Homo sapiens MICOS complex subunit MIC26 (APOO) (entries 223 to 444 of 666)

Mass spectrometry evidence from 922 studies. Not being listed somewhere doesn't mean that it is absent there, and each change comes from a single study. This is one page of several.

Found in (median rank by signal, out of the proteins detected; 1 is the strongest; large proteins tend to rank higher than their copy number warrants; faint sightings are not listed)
  kidney tubulointerstitium | rank 2400 of 6800 (1 study)
  A375R cells | rank 2200 of 5600 (1 study)
  LP-1 cells | rank 2600 of 8100 (1 study)
  aortic valve | rank 1800 of 3800 (1 study)
  HepG2 cells | rank 2400 of 6700 (17 studies, middle half 2200 to 3100)
  HEK293T cells | rank 2200 of 5700 (34 studies, middle half 1700 to 2800)
  medulloblastoma tumor | rank 2700 of 8300 (1 study)
  myospheres | rank 1500 of 2500 (1 study)
  AMO-1 cells | rank 2100 of 5300 (1 study)
  Calu-3 cells (Homo sapiens with Severe acute respiratory syndrome coronavirus 2) | rank 2500 of 7400 (4 studies, 2100 to 5100)
  SH-SY5Y cells | rank 2600 of 7500 (12 studies, middle half 1900 to 3500)
  A549 cells (Homo sapiens with Influenza A virus) | rank 2700 of 8600 (3 studies, 1300 to 4900)
  prostate tumor orthograft (Homo sapiens with Mus musculus) | rank 1600 of 3000 (1 study)
  thyroid gland | rank 1900 of 4100 (2 studies, 1700 to 2100)
  A549 cells | rank 2400 of 6700 (22 studies, middle half 1900 to 3100)
  gastric cancer cell lines | rank 2600 of 7500 (1 study)
  peripheral blood mononuclear cells | rank 2300 of 5900 (2 studies, 1800 to 2800)
  Panc-1 cells | rank 2400 of 6600 (5 studies, 1700 to 5300)
  trophectoderm-like cells | rank 2800 of 8600 (1 study)
  intermediate monocytes | rank 1900 of 4100 (1 study)
  HPAF-II cells | rank 1300 of 1900 (1 study)
  colon organoids | rank 2600 of 7500 (1 study)
  T cells | rank 2100 of 4800 (4 studies, 1300 to 3100)
  small airway | rank 1500 of 2600 (1 study)
  retinal pigment epithelium | rank 2500 of 7100 (1 study)
  Jurkat cells | rank 2400 of 6500 (11 studies, middle half 2000 to 2900)
  SK-OV-3 cells | rank 2000 of 4400 (4 studies, 1400 to 2300)
  urothelial tumoroids | rank 1900 of 3800 (1 study)
  air-liquid interface bronchial epithelial cultures (Homo sapiens with Rhinovirus C) | rank 1300 of 1900 (1 study)
  endothelial colony forming cells | rank 2800 of 8300 (1 study)
  H441 cells | rank 2700 of 7700 (2 studies, 2200 to 3100)
  Merkel cell carcinoma xenograft tumor (Homo sapiens with Mus musculus) | rank 3200 of 11000 (1 study)
  MEG-01 cells | rank 2600 of 7300 (2 studies, 2500 to 2700)
  A375 cells | rank 2400 of 6000 (12 studies, middle half 1900 to 3100)
  diffuse intrinsic pontine glioma cells | rank 1800 of 3300 (1 study)
  NCI-H292 cells | rank 2400 of 6000 (1 study)
  MCF-7 cells | rank 2500 of 6400 (21 studies, middle half 1900 to 3200)
  colorectal cancer organoids | rank 2400 of 6300 (2 studies, 2100 to 2800)
  BT-549 cells | rank 2600 of 7000 (3 studies, 2100 to 4700)
  HaCaT cells | rank 2400 of 6200 (4 studies, 1200 to 3100)
  Caco-2 cells (Homo sapiens with Severe acute respiratory syndrome coronavirus 2) | rank 2700 of 7400 (1 study)
  appendix | rank 1400 of 2000 (1 study)
  MKL-1 cells (Homo sapiens with Merkel cell polyomavirus) | rank 1900 of 3900 (1 study)
  liver | rank 2200 of 4800 (17 studies, middle half 1300 to 2400)
  SCC-25 cells | rank 1800 of 3300 (1 study)
  HSC-6 cells | rank 1800 of 3200 (1 study)
  cortical neurons | rank 1500 of 2200 (1 study)
  ovarian tumor | rank 2700 of 7300 (3 studies, 1900 to 3900)
  HCT116 cells | rank 2400 of 6000 (21 studies, middle half 2000 to 3000)
  NCI-H1975 cells | rank 2800 of 7900 (1 study)
  U251 cells | rank 2300 of 5400 (3 studies, 2100 to 2900)
  colorectal tumor | rank 2500 of 6100 (3 studies, 1700 to 2800)
  SF188 cells | rank 1700 of 2800 (1 study)
  iPSC-derived endothelial cells | rank 2600 of 6700 (1 study)
  H4 neuroglioma cells | rank 1900 of 3500 (1 study)
  intestinal organoid monolayers (Homo sapiens with microbial community) | rank 2500 of 6300 (1 study)
  lung tumor | rank 2600 of 6600 (3 studies, 2500 to 3400)
  skin fibroblasts | rank 2600 of 6700 (2 studies, 2600 to 2700)
  mesenchymal stem cells | rank 2200 of 4800 (2 studies, 1900 to 2600)
  SW480 cells | rank 2700 of 6900 (7 studies, 1200 to 3200)
  A549 cells (Homo sapiens with Influenza B virus) | rank 2300 of 5300 (1 study)
  hepatocytes | rank 2100 of 4300 (6 studies, 1400 to 2800)
  C-28/I2 cells | rank 2000 of 3800 (1 study)
  peripheral blood AML blasts | rank 2400 of 5500 (1 study)
  MV4-11 cells | rank 2700 of 6700 (5 studies, 1300 to 3200)
  iPS cells | rank 2000 of 3800 (4 studies, 1900 to 3300)
  Caco-2 cells | rank 2800 of 7400 (1 study)
  NCI-H1568 cells | rank 2800 of 7200 (1 study)
  SK-MEL-239 cells | rank 2200 of 4700 (1 study)
  SW480 and SW620 cells | rank 2000 of 3700 (1 study)
  iPSC-derived neural cells | rank 3000 of 8300 (1 study)
  pericytes (Homo sapiens with Human immunodeficiency virus 1 with Severe acute respiratory syndrome coronavirus 2) | rank 2600 of 6500 (1 study)
  liver endothelial cells | rank 3000 of 8400 (1 study)
  brain microvascular endothelial cells | rank 2700 of 6500 (2 studies, 1900 to 3400)
  glioblastoma tumor | rank 1800 of 3100 (1 study)
  cortical organoids | rank 2300 of 4900 (3 studies, 1900 to 2300)
  HT-1080 cells | rank 2700 of 6600 (4 studies, 2300 to 3500)
  blood outgrowth endothelial cells | rank 3000 of 8300 (1 study)
  Ishikawa cells | rank 2400 of 5400 (2 studies, 2000 to 2900)
  pluripotent stem cells | rank 2500 of 5600 (1 study)
  cholangiocytes | rank 2900 of 7500 (1 study)
  cardiac endothelial cells | rank 3000 of 8400 (1 study)
  lung endothelial cells | rank 3000 of 8500 (1 study)
  RKO cells | rank 2700 of 6600 (4 studies, 2000 to 3500)
  umbilical vein endothelial cells | rank 2500 of 5600 (2 studies, 2000 to 3000)
  hTERT RPE-1 cells | rank 3000 of 7800 (2 studies, 2300 to 3600)
  T-ALL cells | rank 2900 of 7500 (1 study)
  kidney endothelial cells | rank 3100 of 8500 (1 study)
  MOLT-4 cells | rank 2600 of 6100 (1 study)
  N/TERT-1 keratinocytes | rank 2800 of 6900 (1 study)
  MDA-MB-231 cells | rank 2300 of 4700 (19 studies, middle half 1800 to 2600)
  MM.1S cells | rank 2500 of 5400 (7 studies, 1000 to 5400)
  pericytes (Homo sapiens with Severe acute respiratory syndrome coronavirus 2) | rank 2700 of 6500 (1 study)
  aortic endothelial cells | rank 3100 of 8600 (1 study)
  KYSE-270 cells | rank 3100 of 8300 (1 study)
  hepatocyte spheroids | rank 2000 of 3400 (2 studies, 1800 to 2200)
  SU.86.86 cells | rank 3000 of 7900 (1 study)
  AC16 cells (Homo sapiens with Severe acute respiratory syndrome coronavirus 2) | rank 2300 of 4400 (1 study)
  HFF-1 cells | rank 2900 of 7200 (2 studies, 2300 to 3500)
  ChiPS4 cells | rank 2100 of 3900 (1 study)
  CuFi-5 cells | rank 2100 of 3700 (1 study)
  cultured adipocytes | rank 2700 of 6000 (1 study)
  RPTEC/TERT1 cells | rank 2200 of 4000 (1 study)
  OCI-AML2 cells | rank 1800 of 2700 (1 study)
  monocyte-derived macrophages | rank 2600 of 5800 (5 studies, 1800 to 3900)
  SK-N-SH cells (Homo sapiens with Japanese encephalitis virus) | rank 2000 of 3200 (1 study)
  IGROV1 cells | rank 2500 of 5200 (1 study)
  pericytes | rank 2800 of 6500 (1 study)
  OV81.2 cells | rank 2900 of 7200 (1 study)
  honeycomb cyst airway | rank 2100 of 3500 (1 study)
  skin mast cells | rank 1900 of 2900 (1 study)
  skin organoid epidermis | rank 2900 of 7100 (1 study)
  colon mucosa | rank 2500 of 4900 (1 study)
  fibroblasts | rank 2400 of 4700 (3 studies, 1900 to 2600)
  colon cancer cells | rank 2700 of 6100 (1 study)
  WM239A cells | rank 3000 of 7200 (1 study)
  THP-1 macrophages | rank 2600 of 5500 (4 studies, 1700 to 3200)
  Hs 578T cells | rank 2700 of 5800 (1 study)
  AML cells | rank 2700 of 6000 (3 studies, 1300 to 3100)
  iPSC-derived retinal pigment epithelium | rank 3100 of 7600 (1 study)
  EA.hy926 cells | rank 3100 of 7900 (2 studies, 2300 to 4000)
  SK-HEP-1 cells | rank 2100 of 3600 (1 study)
  muscle-tendon tissue | rank 1900 of 3000 (1 study)
  SK-MEL-2 cells | rank 3200 of 8000 (1 study)
  NB1 cells | rank 3200 of 8300 (2 studies, 2700 to 3800)
  SK-N-BE(2) cells | rank 3100 of 7600 (1 study)
  coronary artery smooth muscle cells | rank 2100 of 3600 (2 studies, 2000 to 2300)
  RERF-LC-KJ cells | rank 2000 of 3300 (1 study)
  frontal lobe | rank 1900 of 3000 (1 study)
  transplanted colon organoids | rank 2500 of 4700 (1 study)
  valve interstitial cells | rank 3100 of 7600 (1 study)
  brain endothelial cells | rank 3300 of 8500 (1 study)
  iPSC-derived cortical neurons | rank 2700 of 5500 (2 studies, 2200 to 3100)
  pancreatic ductal adenocarcinoma xenograft (Homo sapiens with Mus musculus) | rank 1900 of 2800 (1 study)
  coronary artery endothelial cells | rank 2500 of 4800 (1 study)
  A549 cells (Homo sapiens with Simian adenovirus Y25 with Severe acute respiratory syndrome coronavirus 2) | rank 2900 of 6400 (1 study)
  Kasumi-1 cells | rank 2400 of 4500 (1 study)
  urothelial tumor cells | rank 2200 of 3700 (1 study)
  placental villi (Homo sapiens with Zika virus) | rank 2100 of 3200 (1 study)
  ovarian carcinoma | rank 2400 of 4400 (1 study)
  NLF cells | rank 2200 of 3600 (1 study)
  AML blasts | rank 2800 of 5800 (2 studies, 2100 to 3500)
  A549-hACE2 cells | rank 3000 of 6700 (1 study)
  DAOY cells | rank 2800 of 5900 (2 studies, 2000 to 3600)
  PNT1A cells | rank 2700 of 5300 (1 study)
  SNU-C5 cells (Homo sapiens with Escherichia coli) | rank 3500 of 9100 (1 study)
  skin | rank 2600 of 5000 (4 studies, 1900 to 3700)
  tonsil | rank 2600 of 5000 (1 study)
  HBEC3-KT cells | rank 2500 of 4600 (1 study)
  podocytes | rank 2000 of 2900 (1 study)
  embryonic stem cells | rank 3200 of 7200 (5 studies, 1200 to 5200)
  cancer-associated fibroblasts | rank 3100 of 6700 (2 studies, 2800 to 3400)
  ileum | rank 2200 of 3500 (1 study)
  placental villi | rank 2100 of 3200 (1 study)
  melanoma | rank 2900 of 6100 (2 studies, 2400 to 3400)
  MelJuSo cells | rank 3100 of 6700 (1 study)
  skeletal muscle myotubes | rank 2200 of 3400 (2 studies, 2100 to 2300)
  A549 cells (Homo sapiens with Human adenovirus C serotype 5) | rank 2800 of 5600 (1 study)
  HEL cells | rank 2800 of 5500 (1 study)
  pancreatic cancer cell lines | rank 2200 of 3500 (1 study)
  iPSC-derived neuronal cells | rank 3300 of 7600 (1 study)
  iPSC-derived cardiac cells | rank 3100 of 6800 (1 study)
  A431 cells | rank 3400 of 7900 (3 studies, 1400 to 3500)
  LS180 cells | rank 4000 of 11000 (1 study)
  bone marrow plasma cells | rank 2400 of 3900 (1 study)
  KM12L4a cells | rank 2900 of 5600 (1 study)
  PeTa cells | rank 2300 of 3700 (1 study)
  DU145 cells | rank 3000 of 6200 (2 studies, 2700 to 3300)
  A549-ACE2 cells (Homo sapiens with Severe acute respiratory syndrome-related coronavirus) | rank 2700 of 4800 (1 study)
  A549-hACE2 cells (Homo sapiens with Severe acute respiratory syndrome coronavirus 2) | rank 3100 of 6700 (1 study)
  HK-2 cells (Homo sapiens with Severe acute respiratory syndrome coronavirus 2) | rank 2500 of 4300 (1 study)
  lentoid bodies | rank 3600 of 8700 (1 study)
  HUVEC | rank 3100 of 6500 (5 studies, 2500 to 4000)
  peripheral blood leukemia cells | rank 2900 of 5600 (3 studies, 2700 to 3400)
  NCI-H929 cells | rank 3600 of 8500 (1 study)
  iPSC-derived midbrain progenitor cells | rank 3200 of 6700 (1 study)
  A549-ACE2 cells (Homo sapiens with Severe acute respiratory syndrome coronavirus 2) | rank 2800 of 5200 (3 studies, 2800 to 3500)
  SNU-C5 cells | rank 3500 of 8000 (1 study)
  dermal lymphatic endothelial cells | rank 2700 of 4600 (1 study)
  U-937 cells | rank 2600 of 4400 (3 studies, 2600 to 2700)
  SK-N-SH cells | rank 2300 of 3300 (1 study)
  H4 cells | rank 2800 of 5100 (1 study)
  cultured cancer cells | rank 3600 of 8300 (1 study)
  blood platelets | rank 2500 of 4100 (1 study)
  2102Ep cells | rank 2200 of 3200 (1 study)
  carotid atherosclerotic plaque | rank 2600 of 4400 (1 study)
  WaGa cells (Homo sapiens with Merkel cell polyomavirus) | rank 2600 of 4200 (1 study)
  T2 cells | rank 2800 of 4700 (1 study)
  LS1034 cells | rank 3600 of 7900 (1 study)
  hESC-derived organoids | rank 3400 of 7200 (1 study)
  Huh7 xenograft tumor (Homo sapiens with Mus musculus) | rank 2700 of 4400 (1 study)
  SK-MEL-147 cells | rank 3600 of 8000 (1 study)
  acute myeloid leukemia cells | rank 2700 of 4300 (1 study)
  SK-N-SH cells (Homo sapiens with Severe acute respiratory syndrome coronavirus 2) | rank 2800 of 4600 (1 study)
  LM3 cells | rank 3000 of 5300 (1 study)
  bladder cancer cell lines | rank 2800 of 4900 (1 study)
  Ewing sarcoma xenograft tumors (Homo sapiens with Mus musculus) | rank 3100 of 5600 (1 study)
  urinary bladder | rank 2800 of 4600 (1 study)
  GP2d cells | rank 3300 of 6200 (1 study)
  AGS cells | rank 3300 of 6500 (2 studies, 3200 to 3500)
  BLM cells | rank 3700 of 7700 (1 study)
  OVCAR-8 cells | rank 3300 of 6300 (2 studies, 2800 to 3800)
  hepatic stellate cells | rank 3300 of 6400 (1 study)
  A673 cells | rank 3200 of 5900 (2 studies, 3100 to 3300)
  metastatic pancreatic ductal adenocarcinoma tumor | rank 3500 of 7000 (1 study)
  exocrine pancreas parenchyma | rank 3200 of 5900 (1 study)
  bronchoalveolar lavage fluid | rank 2800 of 4600 (1 study)
  lung | rank 3800 of 8300 (2 studies, 2300 to 5400)
  KMS-34 cells | rank 2900 of 4700 (1 study)
  Huh7 cells (Homo sapiens with SARS coronavirus) | rank 3400 of 6500 (1 study)
  OCI-AML3 cells | rank 2800 of 4300 (1 study)
  monocytes | rank 2700 of 3900 (1 study)
  THP-1 cells | rank 3300 of 6000 (5 studies, 1800 to 4800)
  ovarian clear cell carcinoma cells | rank 3400 of 6100 (1 study)
  tumor pericytes | rank 3200 of 5600 (1 study)
  breast | rank 3500 of 6600 (2 studies, 3100 to 3900)
  RCC4 cells | rank 3500 of 6300 (1 study)
  colon | rank 2900 of 4400 (3 studies, 2900 to 3500)
  pancreatic duct-like organoids | rank 3100 of 5200 (2 studies, 2300 to 4000)
  A549-ACE2 cells | rank 3300 of 5700 (3 studies, 2900 to 3600)
  stem cell-derived cerebral organoids | rank 3300 of 5600 (1 study)
  RPE-1 cells | rank 3000 of 4600 (1 study)